== Homo sapiens H2AFZ, H2A histone family member Z ==

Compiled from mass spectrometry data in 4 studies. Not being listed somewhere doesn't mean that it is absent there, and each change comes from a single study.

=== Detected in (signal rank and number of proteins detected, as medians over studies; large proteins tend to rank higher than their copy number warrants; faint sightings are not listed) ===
ReN-derived astrocytes	no. 410 of 2300 (1 study)
brain microvascular endothelial cells	no. 920 of 4400 (2 studies, 670 to 1200)
NALM-6 cells	no. 1300 of 8100 (1 study)